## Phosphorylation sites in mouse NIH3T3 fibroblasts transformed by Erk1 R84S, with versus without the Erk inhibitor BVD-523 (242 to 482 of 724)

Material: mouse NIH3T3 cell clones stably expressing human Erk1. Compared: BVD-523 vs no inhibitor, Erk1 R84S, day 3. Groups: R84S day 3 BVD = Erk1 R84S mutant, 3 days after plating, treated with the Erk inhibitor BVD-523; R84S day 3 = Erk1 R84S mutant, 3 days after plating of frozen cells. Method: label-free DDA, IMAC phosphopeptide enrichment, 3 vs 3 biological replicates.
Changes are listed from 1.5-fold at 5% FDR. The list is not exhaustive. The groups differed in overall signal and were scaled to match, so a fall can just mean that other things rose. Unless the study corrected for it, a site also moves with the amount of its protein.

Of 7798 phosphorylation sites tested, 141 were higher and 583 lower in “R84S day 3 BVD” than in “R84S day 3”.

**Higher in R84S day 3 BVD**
gene name	residue	accession	description	factor	same direction in	q
Prrx1	S74	P63013	Paired mesoderm homeobox protein 1	2.1-fold	3/3	0.04
Ttf1	S437	Q62187	Transcription termination factor 1	2.1-fold	3/3	0.03
Bcr	S461	Q6PAJ1	Breakpoint cluster region protein	2.1-fold	3/3	0.04
Iws1	S209	Q8C1D8	Protein IWS1 homolog	2.1-fold	3/3	0.02
Phkb	S4	Q7TSH2	Phosphorylase b kinase regulatory subunit beta	2-fold	3/3	0.04
Llgl1	S986	Q80Y17	Lethal(2) giant larvae protein homolog 1	2-fold	3/3	0.03
Tuba1a	S439	P68369	Tubulin alpha-1A chain	2-fold	3/3	0.05
Tnks1bp1	S247	P58871	182 kDa tankyrase-1-binding protein	2-fold	3/3	0.04
Rfc1	S107	P35601	Replication factor C subunit 1	2-fold	3/3	0.04
Snw1	S224	Q9CSN1	SNW domain-containing protein 1	2-fold	3/3	0.04
Tjp2	S411	Q9Z0U1	Tight junction protein 2	1.9-fold	3/3	0.03
Myo18a	S2039	Q9JMH9	Unconventional myosin-XVIIIa	1.9-fold	3/3	0.03
Ube2o	S1196	Q6ZPJ3	(E3-independent) E2 ubiquitin-conjugating enzyme UBE2O	1.9-fold	3/3	0.05
Jpt1	S87	P97825	Jupiter microtubule associated homolog 1	1.9-fold	3/3	0.03
Psip1	S129	Q99JF8	PC4 and SFRS1-interacting protein	1.8-fold	3/3	0.04
Arfgef2	S218	A2A5R2	Brefeldin A-inhibited guanine nucleotide-exchange protein 2	1.8-fold	3/3	0.04
Hdgf	S132	P51859	Hepatoma-derived growth factor	1.8-fold	3/3	0.03
Zc3h13	S1093	E9Q784	Zinc finger CCCH domain-containing protein 13	1.7-fold	3/3	0.04
Hdgf	S133	P51859	Hepatoma-derived growth factor	1.7-fold	3/3	0.04
Srrm1	S781	Q52KI8	Serine/arginine repetitive matrix protein 1	1.7-fold	3/3	0.04
Rbbp6	S773	P97868	E3 ubiquitin-protein ligase RBBP6	1.6-fold	3/3	0.05

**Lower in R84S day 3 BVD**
gene	site	accession	description	factor	same direction in	q
Dact3	S6	Q0PHV7	Dapper homolog 3	4.9-fold	3/3	0.005
Alkbh3	S28	Q8K1E6	Alpha-ketoglutarate-dependent dioxygenase alkB homolog 3	4.9-fold	3/3	0.005
Map1a	T2182	Q9QYR6	Microtubule-associated protein 1A	4.9-fold	3/3	0.008
Ppfibp1	S595	Q8C8U0	Liprin-beta-1	4.9-fold	3/3	0.009
Fez1	S316	Q8K0X8	Fasciculation and elongation protein zeta-1	4.9-fold	3/3	0.005
Klc4	S590	Q9DBS5	Kinesin light chain 4	4.9-fold	3/3	0.009
Zmym4	S161	A2A791	Zinc finger MYM-type protein 4	4.8-fold	3/3	0.01
Acin1	S989	Q9JIX8	Apoptotic chromatin condensation inducer in the nucleus	4.8-fold	3/3	0.006
Ptpra	Y825	P18052	Receptor-type tyrosine-protein phosphatase alpha	4.8-fold	3/3	0.007
Esyt2	S662	Q3TZZ7	Extended synaptotagmin-2	4.8-fold	2/2	0.01
Rab11fip5	S539	Q8R361	Rab11 family-interacting protein 5	4.8-fold	2/2	0.02
Stim2	S661	P83093	Stromal interaction molecule 2	4.7-fold	3/3	0.02
Dag1	T788	Q62165	Dystroglycan 1	4.7-fold	3/3	0.003
Mprip	S617	P97434	Myosin phosphatase Rho-interacting protein	4.7-fold	3/3	0.02
Camsap2	S1285	Q8C1B1	Calmodulin-regulated spectrin-associated protein 2	4.7-fold	3/3	0.005
Slc9a1	S707	Q61165	Sodium/hydrogen exchanger 1	4.7-fold	3/3	0.03
Peak1	S645	Q69Z38	Inactive tyrosine-protein kinase PEAK1	4.7-fold	2/2	0.02
Setd2	S345	E9Q5F9	Histone-lysine N-methyltransferase SETD2	4.7-fold	3/3	0.03
Phldb1	S382	Q6PDH0	Pleckstrin homology-like domain family B member 1	4.7-fold	3/3	0.02
Srgap3	S858	Q812A2	SLIT-ROBO Rho GTPase-activating protein 3	4.6-fold	2/2	0.04
Champ1	S532	Q8K327	Chromosome alignment-maintaining phosphoprotein 1	4.6-fold	3/3	0.02
Mvb12a	S168	Q78HU3	Multivesicular body subunit 12A	4.6-fold	3/3	0.004
Cspg4	T2266	Q8VHY0	Chondroitin sulfate proteoglycan 4	4.6-fold	3/3	0.005
Raver1	S576	Q9CW46	Ribonucleoprotein PTB-binding 1	4.6-fold	3/3	0.007
Cdk14	S24	O35495	Cyclin-dependent kinase 14	4.6-fold	2/2	0.01
Kif1c	S1031	O35071	Kinesin-like protein KIF1C	4.6-fold	2/2	0.02
Cavin2	S296	Q63918	Caveolae-associated protein 2	4.6-fold	3/3	0.01
Q922M7	S193	Q922M7	Ashwin	4.6-fold	2/2	0.01
Rps11	S67	P62281	Small ribosomal subunit protein uS17	4.5-fold	3/3	0.008
Dclk1	S36	Q9JLM8	Serine/threonine-protein kinase DCLK1	4.5-fold	3/3	0.01
Jun	S63	P05627	Transcription factor Jun	4.5-fold	2/2	0.007
Insr	S1340	P15208	Insulin receptor	4.5-fold	2/2	0.01
Nedd4l	S512	Q8CFI0	E3 ubiquitin-protein ligase NEDD4-like	4.5-fold	2/2	0.04
Phldb1	S520	Q6PDH0	Pleckstrin homology-like domain family B member 1	4.5-fold	3/3	0.01
Cep170	S872	Q6A065	Centrosomal protein of 170 kDa	4.4-fold	3/3	0.003
Pdlim2	S204	Q8R1G6	PDZ and LIM domain protein 2	4.4-fold	3/3	0.03
Specc1l	S869	Q2KN98	Cytospin-A	4.4-fold	3/3	0.01
Ncl	T121	P09405	Nucleolin	4.4-fold	3/3	0.009
Tnks1bp1	S1028	P58871	182 kDa tankyrase-1-binding protein	4.4-fold	2/2	0.04
Ankrd17	S2401	Q99NH0	Ankyrin repeat domain-containing protein 17	4.4-fold	3/3	0.007
Cdc20	T70	Q9JJ66	Cell division cycle protein 20 homolog	4.4-fold	3/3	0.006
Mark2	S453	Q05512	Serine/threonine-protein kinase MARK2	4.4-fold	3/3	0.008
Zdhhc5	S380	Q8VDZ4	Palmitoyltransferase ZDHHC5	4.4-fold	3/3	0.003
Pabir1	S73	Q9DB52	P2R1A-PPP2R2A-interacting phosphatase regulator 1	4.3-fold	3/3	0.009
Synpo	S535	Q8CC35	Synaptopodin	4.3-fold	2/2	0.008
Pank2	S56	Q7M753	Pantothenate kinase 2, mitochondrial	4.3-fold	3/3	0.04
Micall1	S496	Q8BGT6	MICAL-like protein 1	4.3-fold	2/2	0.02
Rtkn	S520	Q8C6B2	Rhotekin	4.3-fold	2/2	0.01
Larp4b	S500	Q6A0A2	La-related protein 4B	4.3-fold	2/2	0.007
Lbr	S101	Q3U9G9	Delta(14)-sterol reductase LBR	4.3-fold	3/3	0.007
Lrrc8c	T198	Q8R502	Volume-regulated anion channel subunit LRRC8C	4.3-fold	3/3	0.007
Hsf1	S314	P38532	Heat shock factor protein 1	4.3-fold	2/2	0.03
Tbc1d4	S598	Q8BYJ6	TBC1 domain family member 4	4.3-fold	3/3	0.005
Supt6h	T1532 and/or S1535	Q62383	Transcription elongation factor SPT6	4.3-fold	3/3	0.007
Specc1	S111	Q5SXY1	Cytospin-B	4.3-fold	2/2	0.02
Kct2	S177	Q8K201	Keratinocyte-associated transmembrane protein 2	4.3-fold	3/3	0.03
Baiap2	T341	Q8BKX1	BAR/IMD domain-containing adapter protein 2	4.2-fold	3/3	0.008
Filip1l	S1047	Q6P6L0	Filamin A-interacting protein 1-like	4.2-fold	3/3	0.01
Arfgap2	S431	Q99K28	ADP-ribosylation factor GTPase-activating protein 2	4.2-fold	3/3	0.005
Hdac5	S650	Q9Z2V6	Histone deacetylase 5	4.2-fold	2/2	0.03
Mast2	S973	Q60592	Microtubule-associated serine/threonine-protein kinase 2	4.2-fold	3/3	0.009
Pi4kb	S277	Q8BKC8	Phosphatidylinositol 4-kinase beta	4.2-fold	3/3	0.007
Rps6	S235	P62754	Small ribosomal subunit protein eS6	4.2-fold	3/3	0.008
Stim2	S719	P83093	Stromal interaction molecule 2	4.2-fold	2/2	0.04
Sh3bp1	S632	P55194	SH3 domain-binding protein 1	4.1-fold	3/3	0.004
Gigyf2	S161	Q6Y7W8	GRB10-interacting GYF protein 2	4.1-fold	3/3	0.007
Srrm2	S2224	Q8BTI8	Serine/arginine repetitive matrix protein 2	4.1-fold	3/3	0.009
Cnnm4	S661	Q69ZF7	Metal transporter CNNM4	4.1-fold	2/2	0.03
Rab11fip5	S188	Q8R361	Rab11 family-interacting protein 5	4.1-fold	3/3	0.02
Npm1	T217	Q61937	Nucleophosmin	4.1-fold	3/3	0.02
Npm1	S216	Q61937	Nucleophosmin	4.1-fold	3/3	0.02
Mrgbp	S195	Q9DAT2	MRG/MORF4L-binding protein	4.1-fold	3/3	0.005
Brd4	S1153	Q9ESU6	Bromodomain-containing protein 4	4.1-fold	3/3	0.008
Golga4	S93	Q91VW5	Golgin subfamily A member 4	4.1-fold	3/3	0.008
Rapgef2	S585	Q8CHG7	Rap guanine nucleotide exchange factor 2	4-fold	2/2	0.03
Wdr81	S1570	Q5ND34	WD repeat-containing protein 81	4-fold	3/3	0.007
Ppp1r12a	S861	Q9DBR7	Protein phosphatase 1 regulatory subunit 12A	4-fold	3/3	0.005
Bcar3	S271	Q9QZK2	Breast cancer anti-estrogen resistance protein 3 homolog	4-fold	3/3	0.008
Mprip	S1015	P97434	Myosin phosphatase Rho-interacting protein	4-fold	3/3	0.009
Irs1	S307	P35569	Insulin receptor substrate 1	4-fold	3/3	0.03
Ptpn21	S577	Q62136	Tyrosine-protein phosphatase non-receptor type 21	4-fold	3/3	0.02
Sos1	S1082	Q62245	Son of sevenless homolog 1	4-fold	3/3	0.005
Errfi1	S251	Q99JZ7	ERBB receptor feedback inhibitor 1	3.9-fold	3/3	0.01
U2af1	S61	Q9D883	Splicing factor U2AF 35 kDa subunit	3.9-fold	2/2	0.03
Mob1a	T35	Q921Y0	MOB kinase activator 1A	3.9-fold	3/3	0.02
Ndrg1	S333	Q62433	Protein NDRG1	3.9-fold	3/3	0.02
Ccdc88a	S1822	Q5SNZ0	Girdin	3.9-fold	2/2	0.04
Hnrnpk	S284	P61979	Heterogeneous nuclear ribonucleoprotein K	3.9-fold	3/3	0.004
Pdap1	S178	Q3UHX2	28 kDa heat- and acid-stable phosphoprotein	3.9-fold	3/3	0.02
Kmt2d	S2231	Q6PDK2	Histone-lysine N-methyltransferase 2D	3.9-fold	3/3	0.009
Ppp1r35	S85	Q9D8C8	Protein phosphatase 1 regulatory subunit 35	3.9-fold	2/2	0.02
Ppfibp1	S560	Q8C8U0	Liprin-beta-1	3.9-fold	3/3	0.02
Hsf1	S326	P38532	Heat shock factor protein 1	3.9-fold	2/2	0.03
Cavin2	S264	Q63918	Caveolae-associated protein 2	3.9-fold	3/3	0.01
Abi1	S296	Q8CBW3	Abl interactor 1	3.8-fold	2/2	0.02
Slc38a1	S49	Q8K2P7	Sodium-coupled neutral amino acid symporter 1	3.8-fold	3/3	0.03
Camsap2	S439	Q8C1B1	Calmodulin-regulated spectrin-associated protein 2	3.8-fold	3/3	0.009
Erbin	S1013	Q80TH2	Erbin	3.8-fold	2/2	0.008
Larp4b	S400	Q6A0A2	La-related protein 4B	3.8-fold	2/2	0.02
Itpr3	S934	P70227	Inositol 1,4,5-trisphosphate-gated calcium channel ITPR3	3.8-fold	3/3	0.01
Nme2	S120	Q01768	Nucleoside diphosphate kinase B	3.8-fold	2/2	0.02
Ahctf1	T1954	Q8CJF7	Protein ELYS	3.8-fold	2/2	0.02
Gas2l1	S482	Q8JZP9	GAS2-like protein 1	3.8-fold	3/3	0.008
Atxn2l	S683	Q7TQH0	Ataxin-2-like protein	3.8-fold	2/2	0.01
Baiap2	S367	Q8BKX1	BAR/IMD domain-containing adapter protein 2	3.8-fold	2/2	0.03
Ampd3	S85	O08739	AMP deaminase 3	3.8-fold	3/3	0.01
Rrm2	S20	P11157	Ribonucleoside-diphosphate reductase subunit M2	3.7-fold	3/3	0.007
Arhgef17	S79	Q80U35	Rho guanine nucleotide exchange factor 17	3.7-fold	3/3	0.009
Dnm1l	S529	Q8K1M6	Dynamin-1-like protein	3.7-fold	2/2	0.03
Cavin1	S173	O54724	Caveolae-associated protein 1	3.7-fold	3/3	0.007
Stk10	S13	O55098	Serine/threonine-protein kinase 10	3.7-fold	3/3	0.01
Khdrbs1	T33	Q60749	KH domain-containing, RNA-binding, signal transduction-associated protein 1	3.7-fold	3/3	0.02
R3hdm2	S381	Q80TM6	R3H domain-containing protein 2	3.7-fold	3/3	0.008
Alkbh5	S385	Q3TSG4	RNA demethylase ALKBH5	3.7-fold	2/2	0.03
Anln	S653	Q8K298	Anillin	3.7-fold	3/3	0.01
Dock7	S182	Q8R1A4	Dedicator of cytokinesis protein 7	3.7-fold	3/3	0.01
Ndrg1	S330	Q62433	Protein NDRG1	3.6-fold	3/3	0.005
Ccdc88a	S1417	Q5SNZ0	Girdin	3.6-fold	3/3	0.006
Sipa1l1	S1547	Q8C0T5	Signal-induced proliferation-associated 1-like protein 1	3.6-fold	2/2	0.01
Ppfibp1	S484	Q8C8U0	Liprin-beta-1	3.6-fold	2/2	0.009
Zc3hav1	S564	Q3UPF5	Zinc finger CCCH-type antiviral protein 1	3.6-fold	2/2	0.02
Cdk14	S78	O35495	Cyclin-dependent kinase 14	3.6-fold	2/2	0.02
Cavin2	S241	Q63918	Caveolae-associated protein 2	3.6-fold	2/2	0.02
Tns2	S120	Q8CGB6	Tensin-2	3.6-fold	3/3	0.01
Rhbdf1	S76	Q6PIX5	Inactive rhomboid protein 1	3.6-fold	3/3	0.02
Cic	S2299	Q924A2	Protein capicua homolog	3.6-fold	3/3	0.007
Pcm1	S68	Q9R0L6	Pericentriolar material 1 protein	3.6-fold	2/2	0.04
Dock7	S888	Q8R1A4	Dedicator of cytokinesis protein 7	3.6-fold	3/3	0.01
Lcp1	T527 and/or T528	Q61233	Plastin-2	3.6-fold	3/3	0.02
Ncapd2	S1323	Q8K2Z4	Condensin complex subunit 1	3.6-fold	3/3	0.02
Eif4b	S283	Q8BGD9	Eukaryotic translation initiation factor 4B	3.6-fold	2/2	0.03
Clcc1	S433	Q99LI2	Chloride channel CLIC-like protein 1	3.6-fold	2/2	0.05
Tex2	S195	Q6ZPJ0	Testis-expressed protein 2	3.6-fold	3/3	0.03
Luc7l2	T17	Q7TNC4	Putative RNA-binding protein Luc7-like 2	3.5-fold	3/3	0.02
Tjp1	S1411	P39447	Tight junction protein 1	3.5-fold	2/2	0.009
Irf2bp2	S169	E9Q1P8	Interferon regulatory factor 2-binding protein 2	3.5-fold	3/3	0.01
Micall2	S655	Q3TN34	MICAL-like protein 2	3.5-fold	3/3	0.02
Tent4b	S545	Q68ED3	Terminal nucleotidyltransferase 4B	3.5-fold	2/2	0.03
Cobll1	S366	Q3UMF0	Cordon-bleu protein-like 1	3.5-fold	3/3	0.006
Eif4h	S21	Q9WUK2	Eukaryotic translation initiation factor 4H	3.5-fold	3/3	0.009
Anln	S548	Q8K298	Anillin	3.5-fold	3/3	0.04
Phldb2	S411	Q8K1N2	Pleckstrin homology-like domain family B member 2	3.5-fold	3/3	0.03
Svil	S1011	Q8K4L3	Supervillin	3.5-fold	3/3	0.02
Jcad	S768	Q5DTX6	Junctional cadherin 5-associated protein	3.5-fold	2/2	0.04
Sh3pxd2a	S721	O89032	SH3 and PX domain-containing protein 2A	3.5-fold	2/2	0.01
H1-3	T18	P43277	Histone H1.3	3.5-fold	3/3	0.006
Numa1	S1974	E9Q7G0	Nuclear mitotic apparatus protein 1	3.5-fold	3/3	0.02
Cttnbp2nl	S562	Q99LJ0	CTTNBP2 N-terminal-like protein	3.5-fold	3/3	0.01
Ccny	S66	Q8BGU5	Cyclin-Y	3.5-fold	3/3	0.005
Sipa1l1	S161	Q8C0T5	Signal-induced proliferation-associated 1-like protein 1	3.5-fold	2/2	0.02
Pip5k1a	S453	P70182	Phosphatidylinositol 4-phosphate 5-kinase type-1 alpha	3.5-fold	2/2	0.04
Incenp	S273	Q9WU62	Inner centromere protein	3.4-fold	3/3	0.03
Tnrc6b	S840	Q8BKI2	Trinucleotide repeat-containing gene 6B protein	3.4-fold	2/2	0.02
Mtmr10	S603	Q7TPM9	Myotubularin-related protein 10	3.4-fold	2/2	0.02
Baiap2l1	S421	Q9DBJ3	BAR/IMD domain-containing adapter protein 2-like 1	3.4-fold	3/3	0.008
Dennd4c	S1096	A6H8H2	DENN domain-containing protein 4C	3.4-fold	3/3	0.01
Cox4i1	S157	P19783	Cytochrome c oxidase subunit 4 isoform 1, mitochondrial	3.4-fold	2/2	0.01
Pacs2	S387	Q3V3Q7	Phosphofurin acidic cluster sorting protein 2	3.4-fold	2/2	0.03
Pbx2	S330	O35984	Pre-B-cell leukemia transcription factor 2	3.4-fold	3/3	0.009
Tpd52l2	S180	Q9CYZ2	Tumor protein D54	3.4-fold	3/3	0.008
Afdn	S1107	Q9QZQ1	Afadin	3.4-fold	2/2	0.01
Ndrg1	T328	Q62433	Protein NDRG1	3.4-fold	3/3	0.01
Itprid2	S1154	Q922B9	Protein ITPRID2	3.4-fold	2/2	0.02
Bcar3	S370	Q9QZK2	Breast cancer anti-estrogen resistance protein 3 homolog	3.4-fold	3/3	0.02
Myc	S77	P01108	Myc proto-oncogene protein	3.4-fold	3/3	0.008
Huwe1	S3127	Q7TMY8	E3 ubiquitin-protein ligase HUWE1	3.4-fold	3/3	0.01
Afap1	S549	Q80YS6	Actin filament-associated protein 1	3.3-fold	2/2	0.02
Ripor1	S22	Q68FE6	Rho family-interacting cell polarization regulator 1	3.3-fold	3/3	0.02
Ptpn21	S799	Q62136	Tyrosine-protein phosphatase non-receptor type 21	3.3-fold	2/2	0.02
Baiap2	T361	Q8BKX1	BAR/IMD domain-containing adapter protein 2	3.3-fold	3/3	0.02
Arfgap3	T202	Q9D8S3	ADP-ribosylation factor GTPase-activating protein 3	3.3-fold	2/2	0.01
Phldb1	S445	Q6PDH0	Pleckstrin homology-like domain family B member 1	3.3-fold	3/3	0.05
Tram2	S332	Q924Z5	Translocating chain-associated membrane protein 2	3.3-fold	3/3	0.005
Peak1	S1206	Q69Z38	Inactive tyrosine-protein kinase PEAK1	3.3-fold	3/3	0.01
Epb41l3	S456	Q9WV92	Band 4.1-like protein 3	3.3-fold	2/2	0.04
Igf2bp1	S438	O88477	Insulin-like growth factor 2 mRNA-binding protein 1	3.3-fold	3/3	0.05
Cdk17	S9	Q8K0D0	Cyclin-dependent kinase 17	3.3-fold	2/2	0.04
Cobll1	T319	Q3UMF0	Cordon-bleu protein-like 1	3.2-fold	3/3	0.01
Phldb1	T518	Q6PDH0	Pleckstrin homology-like domain family B member 1	3.2-fold	3/3	0.02
Cep55	S40	Q8BT07	Centrosomal protein of 55 kDa	3.2-fold	3/3	0.02
Marcks	S138	P26645	Myristoylated alanine-rich C-kinase substrate	3.2-fold	3/3	0.005
Synpo	S134	Q8CC35	Synaptopodin	3.2-fold	3/3	0.01
Mycn	S62	P03966	N-myc proto-oncogene protein	3.2-fold	3/3	0.007
Npm1	S225	Q61937	Nucleophosmin	3.2-fold	2/2	0.02
Hnrnpm	S617	Q9D0E1	Heterogeneous nuclear ribonucleoprotein M	3.2-fold	3/3	0.02
Gapdh	S264	P16858	Glyceraldehyde-3-phosphate dehydrogenase	3.2-fold	2/2	0.02
Ptpn13	S1954	Q64512	Tyrosine-protein phosphatase non-receptor type 13	3.2-fold	3/3	0.01
Mybbp1a	S1325	Q7TPV4	Myb-binding protein 1A	3.2-fold	3/3	0.04
Ncl	T99	P09405	Nucleolin	3.2-fold	2/2	0.02
Spire2	S445	Q8K1S6	Protein spire homolog 2	3.2-fold	3/3	0.02
Nolc1	S689	E9Q5C9	Nucleolar and coiled-body phosphoprotein 1	3.2-fold	2/2	0.03
Ptpn14	S811	Q62130	Tyrosine-protein phosphatase non-receptor type 14	3.2-fold	2/2	0.05
Luzp1	S612	Q8R4U7	Leucine zipper protein 1	3.2-fold	2/2	0.03
H1-4	S104	P43274	Histone H1.4	3.1-fold	2/2	0.02
Sipa1l1	S208	Q8C0T5	Signal-induced proliferation-associated 1-like protein 1	3.1-fold	3/3	0.009
Lamtor1	S56	Q9CQ22	Ragulator complex protein LAMTOR1	3.1-fold	3/3	0.01
Luzp1	S746	Q8R4U7	Leucine zipper protein 1	3.1-fold	3/3	0.04
Champ1	S298	Q8K327	Chromosome alignment-maintaining phosphoprotein 1	3.1-fold	2/2	0.03
Lats1	S463	Q8BYR2	Serine/threonine-protein kinase LATS1	3.1-fold	3/3	0.05
Supt6h	T1523	Q62383	Transcription elongation factor SPT6	3.1-fold	3/3	0.02
Tnk2	S772	O54967	Activated CDC42 kinase 1	3.1-fold	3/3	0.03
Pabir1	S144	Q9DB52	P2R1A-PPP2R2A-interacting phosphatase regulator 1	3.1-fold	3/3	0.01
Pla2g4a	S2	P47713	Cytosolic phospholipase A2	3.1-fold	2/2	0.03
Specc1	S847	Q5SXY1	Cytospin-B	3.1-fold	2/2	0.03
Kmt2d	S2299	Q6PDK2	Histone-lysine N-methyltransferase 2D	3.1-fold	3/3	0.03
Agap1	T836	Q8BXK8	Arf-GAP with GTPase, ANK repeat and PH domain-containing protein 1	3.1-fold	2/2	0.02
Nav1	S145	Q8CH77	Neuron navigator 1	3-fold	3/3	0.02
Tnks1bp1	T131	P58871	182 kDa tankyrase-1-binding protein	3-fold	2/2	0.02
Ybx1	S100	P62960	Y-box-binding protein 1	3-fold	3/3	0.008
Wiz	S1045	O88286	Protein Wiz	3-fold	3/3	0.03
Ctnnd1	T869	P30999	Catenin delta-1	3-fold	3/3	0.02
Rps6	S240	P62754	Small ribosomal subunit protein eS6	3-fold	3/3	0.01
Bet1	S50	O35623	BET1 homolog	3-fold	3/3	0.01
Cdk18	S66	Q04899	Cyclin-dependent kinase 18	3-fold	3/3	0.02
Nolc1	T212	E9Q5C9	Nucleolar and coiled-body phosphoprotein 1	3-fold	3/3	0.006
Pak1	S204	O88643	Serine/threonine-protein kinase PAK 1	3-fold	2/2	0.04
Chaf1b	S465	Q9D0N7	Chromatin assembly factor 1 subunit B	3-fold	3/3	0.02
Mcmbp	T160	Q8R3C0	Mini-chromosome maintenance complex-binding protein	3-fold	2/2	0.02
Ctnnd1	S269	P30999	Catenin delta-1	3-fold	3/3	0.03
Prrc2c	S102	Q3TLH4	Protein PRRC2C	2.9-fold	2/2	0.04